Staphylococcus aureus aroD (3-dehydroquinate dehydratase) [Q2G002]

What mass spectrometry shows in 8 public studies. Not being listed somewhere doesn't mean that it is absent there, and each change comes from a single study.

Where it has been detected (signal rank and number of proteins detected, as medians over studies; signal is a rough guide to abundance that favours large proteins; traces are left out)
- cultured cells  no. 1100 of 1600 (5 studies, 560 to 1400)

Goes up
- monensin-resistant mutant 3 vs susceptible parent strain — Staphylococcus aureus USA300 JE2 strains grown in Mueller-Hinton broth — 1.3x (n=2)
- 3.13 µM I16 vs DMSO, stationary phase — Staphylococcus aureus NCTC 8325 cultures in stationary growth phase — 2.4x (n=3)
- growth on bovine serum vs growth on BHI — Staphylococcus aureus JE2 (MRSA) cultures grown on agar — 2.2x (n=5)